# Mus musculus Dynlt1 Dynein light chain Tctex-type 1

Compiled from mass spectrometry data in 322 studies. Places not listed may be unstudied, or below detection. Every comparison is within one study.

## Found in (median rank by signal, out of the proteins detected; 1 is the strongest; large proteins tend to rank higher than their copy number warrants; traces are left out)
* spinal cord stem cell cultures  rank 410 of 7700 (1 study)
* round spermatids  rank 580 of 6100 (2 studies, 460 to 700)
* oocytes and preimplantation embryos  rank 420 of 2600 (1 study)
* pancreatic cancer organoids  rank 640 of 5100 (1 study)
* granulosa cells  rank 590 of 3200 (1 study)
* lung adenocarcinoma cells  rank 840 of 5500 (1 study)
* liver-recruited macrophages  rank 770 of 4600 (1 study)
* iKras PDAC cells  rank 820 of 5100 (1 study)
* mini-oocytes  rank 890 of 6000 (1 study)
* spinal cord macrophages  rank 1200 of 8400 (1 study)
* Neuro-2a cells  rank 1100 of 6900 (3 studies, 420 to 4600)
* cancer-associated fibroblasts  rank 1100 of 5500 (1 study)
* testis  rank 1200 of 6600 (6 studies, 720 to 3500)
* BV-2 cells  rank 1300 of 6100 (4 studies, 1000 to 2700)
* bone marrow-derived macrophages (Mus musculus with Mycobacterium avium)  rank 780 of 2100 (1 study)
* spermatogonia  rank 1500 of 7300 (1 study)
* peripheral nerve  rank 950 of 2900 (1 study)
* full-grown oocytes  rank 1000 of 3200 (2 studies, 900 to 1100)
* Hoxb8-derived neutrophils  rank 1100 of 3900 (1 study)
* calvarial osteoblasts  rank 1300 of 4800 (1 study)
* Hoxb8-derived macrophages  rank 1400 of 5100 (2 studies, 1300 to 1400)
* peritoneal macrophages  rank 1600 of 6800 (1 study)
* preosteoclasts  rank 1400 of 5600 (1 study)
* MutuDC cells  rank 1600 of 6400 (1 study)
* embryonic cerebral cortex  rank 1600 of 6200 (2 studies, 780 to 2400)
* back skin  rank 1300 of 3600 (1 study)
* IMG microglial cells  rank 1900 of 7700 (2 studies, 1300 to 2500)
* mammary tumor cells  rank 1100 of 2700 (1 study)
* hepatoma cells  rank 2000 of 8600 (1 study)
* bone marrow inflammatory monocytes  rank 1800 of 6700 (1 study)
* Hoxb8 progenitor cells  rank 1500 of 4800 (1 study)
* pancreatic islets  rank 1700 of 5900 (5 studies, 1200 to 2700)
* bEnd.3 cells  rank 1700 of 5600 (1 study)
* hippocampal neurons  rank 1900 of 7300 (2 studies, 1800 to 2100)
* microglia  rank 1800 of 6300 (7 studies, 1200 to 4300)
* spermatocytes  rank 2000 of 7000 (1 study)
* small cell lung cancer cells  rank 1800 of 5700 (1 study)
* LM3 cells  rank 1800 of 5800 (1 study)
* NCU10K cells  rank 1400 of 3600 (1 study)
* GT1-7 cells  rank 1500 of 3700 (1 study)
* sciatic nerve  rank 2000 of 6700 (4 studies, 1200 to 3700)
* head  rank 1800 of 5800 (1 study)
* intestinal organoids  rank 1700 of 4600 (3 studies, 1600 to 3000)
* cultured microglia  rank 2100 of 7000 (1 study)
* MIN6 cells  rank 2300 of 8300 (1 study)
* cochlea  rank 960 of 1500 (1 study)
* pancreatic ductal adenocarcinoma xenograft (Homo sapiens with Mus musculus)  rank 1300 of 2800 (1 study)
* lacrimal gland  rank 960 of 1500 (1 study)
* prostate  rank 1400 of 3100 (2 studies)
* pluripotent stem cells  rank 2200 of 7000 (1 study)
* embryonic fibroblasts  rank 1800 of 4500 (22 studies, middle half 1600 to 2400)
* C2C12 cells  rank 2100 of 6100 (2 studies, 1700 to 2400)
* embryo  rank 2000 of 5700 (1 study)
* Pfa1 cells  rank 1700 of 4100 (1 study)
* brain endothelial cells  rank 2000 of 5500 (3 studies, 1300 to 4800)
* blood progenitor cells  rank 2400 of 8300 (1 study)
* MPC3 cells  rank 1300 of 2500 (1 study)
* astrocytes  rank 2200 of 6400 (2 studies, 1200 to 3100)
* cortical neurons (Mus musculus with West Nile virus)  rank 1900 of 4800 (1 study)
* oocytes  rank 1600 of 3600 (4 studies, 710 to 3600)
* CGR8 cells  rank 2100 of 6000 (1 study)
* retinal progenitor cells  rank 1900 of 4700 (1 study)
* cortical neurons  rank 2000 of 5200 (6 studies, 660 to 3300)
* pancreas  rank 2400 of 7400 (2 studies, 1500 to 3200)
* primary myoblasts  rank 2000 of 5000 (2 studies, 1400 to 2600)
* metaphase II oocytes  rank 1100 of 1600 (1 study)
* forepaw  rank 1700 of 3500 (1 study)
* cortico-hippocampal neurons  rank 1800 of 3800 (1 study)
* C2C12 myotubes  rank 2100 of 5400 (2 studies, 2100 to 2200)
* spleen T cells  rank 1700 of 3300 (1 study)
* skeletal muscle  rank 2500 of 7500 (2 studies, 1700 to 3400)
* neocortex  rank 2100 of 5100 (1 study)
* alveolar macrophages  rank 1900 of 4000 (1 study)
* intestinal epithelial cells  rank 2600 of 7300 (1 study)
* Hepa 1-6 cells  rank 2700 of 7800 (1 study)
* Pfa1 embryonic fibroblasts  rank 1300 of 1900 (1 study)
* heart  rank 2300 of 5900 (3 studies, 1800 to 3600)
* cortical cultures  rank 2000 of 4200 (1 study)
* fibroblasts  rank 2100 of 4800 (1 study)
* cecum  rank 2000 of 4200 (1 study)
* cardiac outflow tract  rank 2400 of 6200 (1 study)
* visceral adipose tissue  rank 2900 of 8700 (1 study)
* gastruloids  rank 2300 of 5500 (1 study)
* hematopoietic progenitor cells  rank 2500 of 6600 (1 study)
* ovary  rank 2800 of 7900 (1 study)
* bone marrow-derived macrophages  rank 2200 of 4800 (10 studies, middle half 1400 to 3200)
* neural stem cells  rank 2000 of 4000 (3 studies, 1100 to 2200)
* lung  rank 2500 of 6300 (11 studies, middle half 1700 to 3800)
* CD4+ T cells  rank 2500 of 6600 (6 studies, 1400 to 3200)
* AML cells  rank 2400 of 5600 (1 study)
* embryo head  rank 2700 of 7400 (1 study)
* tenocytes  rank 2500 of 6200 (1 study)
* pulmonary artery smooth muscle cells  rank 1500 of 2200 (1 study)
* cortical cultures (Mus musculus with Human alphaherpesvirus 1)  rank 2100 of 4100 (1 study)
* bone marrow monocytes  rank 2100 of 4100 (1 study)
* CD8+ T cells  rank 2700 of 6900 (8 studies, middle half 2100 to 3000)
* osteoclasts  rank 1900 of 3400 (1 study)
* RAW264.7 cells (Mus musculus with Streptococcus suis)  rank 1700 of 2800 (1 study)
* neural progenitor cells  rank 2200 of 4600 (2 studies, 890 to 3600)
* muscle satellite cells  rank 1700 of 2700 (1 study)
* mixed forebrain culture  rank 1900 of 3300 (1 study)
* NIH-3T3 cells  rank 2200 of 4600 (6 studies, 870 to 4100)
* reprogrammed hepatocytes  rank 2000 of 3800 (1 study)
* spleen  rank 3000 of 8100 (5 studies, 2600 to 3500)
* retina  rank 2500 of 5800 (3 studies, 2300 to 3600)
* embryonic stem cells  rank 2300 of 4900 (21 studies, middle half 1800 to 2800)
* sperm  rank 2200 of 4200 (3 studies, 1800 to 2300)
* neuroblastoma tumor  rank 3000 of 8200 (2 studies, 2700 to 3400)
* skin  rank 2500 of 5500 (2 studies, 1900 to 3100)
* lung tumor  rank 2500 of 5500 (1 study)
* jejunum  rank 3000 of 7600 (2 studies, 2300 to 3700)
* immortalized macrophages  rank 2400 of 4900 (1 study)
* preMegE bone marrow progenitors  rank 2300 of 4200 (1 study)
* mIMCD-3 cells  rank 2500 of 5100 (2 studies, 2400 to 2600)
* dorsal root ganglion  rank 3100 of 7900 (3 studies, 2500 to 3300)
* muscle stem cells  rank 2900 of 6900 (1 study)
* blood myeloid cells  rank 2700 of 6000 (1 study)
* kidney medullary cells  rank 2300 of 4200 (1 study)
* alveolar type 2 cells  rank 2200 of 3700 (1 study)
* heart left ventricle  rank 2100 of 3500 (2 studies, 1300 to 2900)
* intestine  rank 3200 of 7800 (2 studies, 2700 to 3600)
* colon  rank 2200 of 3900 (5 studies, 1700 to 2300)
* natural killer cells  rank 2400 of 4600 (2 studies, 1900 to 2900)
* naive CD4+ T cells  rank 2000 of 3100 (1 study)
* CLU177 cells  rank 2300 of 4100 (1 study)
* cortical thymic epithelial cells  rank 2000 of 2900 (1 study)
* subcutaneous adipose tissue  rank 3400 of 8700 (1 study)
* pancreatic epithelial cells  rank 2700 of 5400 (1 study)
* Th17 cells  rank 2100 of 3100 (1 study)
* lung neutrophils  rank 2400 of 4200 (1 study)
* ileum  rank 2900 of 6100 (1 study)
* immortalized bone marrow-derived macrophages  rank 2700 of 5400 (2 studies, 1600 to 3800)
* distal colon  rank 2900 of 6000 (1 study)
* cerebral cortex  rank 2600 of 4900 (2 studies, 450 to 4800)
* preCFU-E bone marrow progenitors  rank 2600 of 4400 (1 study)
* hippocampus  rank 3100 of 6500 (3 studies, 1700 to 3400)
* blastocyst  rank 2700 of 5100 (2 studies, 2200 to 3300)
* glomerular endothelial cells  rank 2400 of 4000 (1 study)
* pericytes  rank 2700 of 5000 (1 study)
* stomach  rank 3500 of 8000 (2 studies, 2900 to 4000)
* peritoneal mast cells  rank 2700 of 4700 (1 study)
* colon epithelial cells  rank 3100 of 6200 (2 studies, 1300 to 4800)
* proximal colon  rank 3000 of 5900 (1 study)
* mast cells  rank 3200 of 6600 (1 study)
* kidney  rank 3300 of 7000 (6 studies, 2300 to 4500)
* Ba/F3 cells  rank 2600 of 4300 (2 studies, 1700 to 3500)
* epididymal white adipose tissue  rank 2700 of 4800 (3 studies, 2700 to 4000)
* bone marrow pro/pre-B cells  rank 2600 of 4200 (1 study)
* Th2 cells  rank 3400 of 7200 (1 study)
* RAW264.7 cells  rank 2900 of 5100 (2 studies, 2500 to 3300)
* lymph node T cells  rank 3400 of 7000 (1 study)
* AML12 cells  rank 3100 of 5600 (2 studies, 2300 to 3800)
* γδT17 cells  rank 3200 of 6100 (1 study)
* corpus callosum  rank 2800 of 4500 (1 study)
* glomerulus  rank 3000 of 5300 (2 studies, 2900 to 3200)
* splenic red pulp macrophages  rank 3400 of 6400 (1 study)
* lineage-negative bone marrow cells  rank 2700 of 4000 (1 study)
* primary neurons  rank 4100 of 9200 (1 study)
* liver  rank 3800 of 7700 (2 studies, 3100 to 4400)
* small intestine  rank 3600 of 6900 (1 study)
* cytotoxic T cells  rank 3500 of 6700 (4 studies, 2300 to 4300)
* podocytes  rank 3300 of 5500 (2 studies, 2000 to 4500)
* cerebellum  rank 3600 of 6600 (3 studies, 2700 to 3900)
* pancreatic cancer cells  rank 3800 of 7100 (1 study)
* skin fibroblasts  rank 3300 of 5400 (1 study)
* activated B cells  rank 4000 of 7800 (2 studies, 3500 to 4600)
* subcutaneous white adipose tissue  rank 3900 of 6900 (2 studies, 3400 to 4300)
* T cells  rank 3900 of 6800 (2 studies, 3700 to 4100)
* BMA3.1A7 cells  rank 3500 of 5500 (1 study)
* B16-F10 cells  rank 4100 of 7400 (1 study)
* lung fibroblasts  rank 4000 of 7100 (1 study)
* liver sinusoidal endothelial cells  rank 3900 of 6500 (1 study)
* B16 cells  rank 3600 of 5600 (1 study)
* right ventricle  rank 3500 of 5100 (1 study)
* gonadal white adipocytes  rank 4300 of 7600 (1 study)
* LLC cells  rank 3700 of 5500 (1 study)
* brown adipose tissue  rank 4200 of 7000 (2 studies, 4100 to 4200)
* B cells  rank 4100 of 6000 (1 study)
* ML-1 cells  rank 4600 of 7100 (1 study)
* glomeruli  rank 6000 of 9700 (1 study)

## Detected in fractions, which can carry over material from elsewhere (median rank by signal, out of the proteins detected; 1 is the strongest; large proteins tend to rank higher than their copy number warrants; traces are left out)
* cortical neuron neurites, neurites  rank 360 of 4500 (1 study)
* cortical neuron soma, soma  rank 430 of 5800 (1 study)
* frontal cortex, synaptosomes  rank 630 of 3000 (1 study)
* neocortex, 80S ribosomes  rank 610 of 2200 (1 study)
* embryonic stem cells, nucleus  rank 1100 of 5400 (2 studies, 630 to 1600)
* C2C12 cells, cytoplasm  rank 1400 of 6900 (1 study)
* bone marrow, cytoplasm  rank 1600 of 7300 (1 study)
* C2C12 cells, nucleus  rank 1600 of 5800 (1 study)

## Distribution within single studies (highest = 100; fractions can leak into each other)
* olfactory bulb 100, septum 46, cerebellum 46, tectum 44, down to frontal cortex 27
* fractions of 4T1 cells: large extracellular vesicles 100, 2800 g pellet 76, blebbisomes 51, small extracellular vesicles 33, down to motile vesicles 13

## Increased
* Lactobacillus reuteri lysate vs untreated, day 8 of differentiation, in 3T3-L1 adipocytes differentiated in culture: 1.8-fold (n=4)
* LPS + IL-4 stimulation vs naive, in primary B cells from mouse lymph nodes, activated in culture: 1.8-fold (n=3)
* TLR9 ligand added vs none, in wild-type B cells stimulated with anti-IgM and anti-CD40, in splenic CD23+ B cells from mice, purified and stimulated in vitro: 1.6-fold (n=4)
* TLR9 ligand added vs none, in Rock1 knockout B cells stimulated with anti-IgM and anti-CD40, in splenic CD23+ B cells from mice, purified and stimulated in vitro: 1.6-fold (n=4)
* GATA-2 -77 enhancer mutant vs wild type, in FACS-sorted blood progenitor cells from mice: 1.5-fold (n=3)
* Acly shRNA knockdown vs control, in mouse C3H10T1/2 cells: 1.9-fold (n=3)
* CD3/CD28 activation for 48 h vs non-stimulated, empty vector, in primary CD4+ T cells from mice transduced with an empty vector: 1.5-fold (n=4)
* heterozygous Chchd10 mutant knock-in vs wild type, in heart tissue of mice: 1.8-fold (n=4)
* sepsis-associated acute kidney injury vs sepsis without kidney injury, both 24 h after LPS, in kidney of adult male C57BL/6 mice: 1.6-fold (n=6)
* CDAHFD vs regular chow, in liver of mice: 1.5-fold (n=6)
* CCl4 vs olive oil control, in liver of male C57BL/6 mice: 1.7-fold (n=3)
* advanced NASH (fibrotic) vs normal, in liver of mice: 2-fold (n=8)
* hepatocyte-specific Atg7 knockout vs control, in cytoplasmic fraction of livers from 3-month-old C57BL/6 mice: 3.1-fold
* early diplotene vs late pachytene spermatocytes, in sorted male germ cells from mouse testis: 1.6-fold (n=3)

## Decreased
* activated vs naive, in primary B cells from mouse lymph nodes: 12-fold (n=3)
* blastocyst vs full-grown oocyte, in blastocysts from C57BL/6J female x PWK/PhJ male mice, cultured in vitro from 8-cell embryos vs full-grown oocytes of C57BL/6J female mice: 2.2-fold (n=2)
* 4 weeks vs 1 week of age, in brain of C57BL/6J mice: 6.7-fold (n=9)
* DSS colitis day 80 vs healthy, in decellularized extracellular matrix of colon from mice: 2.2-fold (n=5)
* oxaliplatin (50 uM, 48 h) vs vehicle, in cultured dorsal root ganglion explants of adult wild-type mice: 1.6-fold (n=4)
* oxaliplatin (25 uM, 48 h) vs vehicle, in cultured dorsal root ganglion explants of adult wild-type mice: 1.7-fold (n=4)
* RAPIDASH eluate vs sucrose cushion pellet, in ribosome-associated proteins enriched by RAPIDASH from mouse E14 embryonic stem cells vs ribosome-containing sucrose cushion pellet from mouse E14 embryonic stem cells: 1.7-fold (n=3)
* 4 weeks vs 1 week of age, in kidney of C57BL/6J mice: 1.6-fold (n=10)
* p62 T352A knock-in vs p62 wild type, both with hepatocyte Atg7 knockout, in cytoplasmic fraction of livers from 3-month-old C57BL/6 mice: 4.9-fold
* 14-week-old vs 4-week-old females, in sciatic nerve of C57BL/6J mice: 1.8-fold (n=3)

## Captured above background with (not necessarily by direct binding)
* wild-type Cplx4 peptide pull-down vs SNARE-binding-deficient mutant Cplx4 peptide pull-down, in Cplx4 peptide affinity purifications from detergent extracts of adult mouse retina: 2.2-fold (n=6, technical repeats)

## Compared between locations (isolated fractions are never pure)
* MoVes vs large EVs, in extracellular vesicles from mouse 4T1 breast cancer cells: 8-fold lower (n=3)
* isolated brain endothelial cells vs full brain tissue, in Mus musculus: 3.8-fold higher (n=4)
* cerebellum vs frontal cortex, in Mus musculus: 1.7-fold higher (n=8)
* kidney vs liver, ZT4, in Mus musculus nuclear extract: 7.8-fold higher (n=3)
* kidney vs liver, ZT7, in Mus musculus nuclear extract: 5.2-fold higher (n=3)
* kidney vs liver, ZT10, in Mus musculus nuclear extract: 4.2-fold higher (n=3)
* lung vs liver, ZT7, in Mus musculus nuclear extract: 12-fold higher (n=3)
* lung vs liver, ZT10, in Mus musculus nuclear extract: 8.1-fold higher (n=3)
* nucleus vs cytosol, in mouse neural stem cells: 1.9-fold lower (n=4)
* outer nuclear layer vs photoreceptor segments, in control mice, in Mus musculus: 2-fold lower (n=6)